Title: Bos taurus TRAPPC11 – Trafficking protein particle complex subunit 11

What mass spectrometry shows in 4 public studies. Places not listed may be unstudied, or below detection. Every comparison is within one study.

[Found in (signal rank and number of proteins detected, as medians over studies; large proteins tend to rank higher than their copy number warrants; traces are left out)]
- myoblasts — #1600 of 4800 (1 study)
- granulosa cells — #1700 of 4100 (1 study)
- kidney — #2200 of 5200 (1 study)

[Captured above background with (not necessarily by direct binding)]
- anti-alpha4s pull-down vs OX8 control antibody pull-down — immunoprecipitates from bovine testis — 51-fold (n=4)